# Danio rerio asf1bb (Histone chaperone asf1b-B)

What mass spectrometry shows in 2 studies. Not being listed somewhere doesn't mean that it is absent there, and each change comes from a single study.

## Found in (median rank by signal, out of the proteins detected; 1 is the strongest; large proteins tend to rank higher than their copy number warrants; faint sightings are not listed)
embryo | #1900 of 3800 (1 study)
PAC2 cells | #2900 of 6400 (1 study)

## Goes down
day 14 (stationary phase) vs day 8 (exponential phase), in zebrafish PAC2 embryonic cell line cultured cells: 1.6x (n=4)
day 28 (late stationary phase) vs day 4 (early exponential phase), in zebrafish PAC2 embryonic cell line cultured cells: 4.3x (n=3)
day 18 (early stationary phase) vs day 7 (mid-exponential phase), in zebrafish PAC2 embryonic cell line cultured cells: 2.4x (n=3)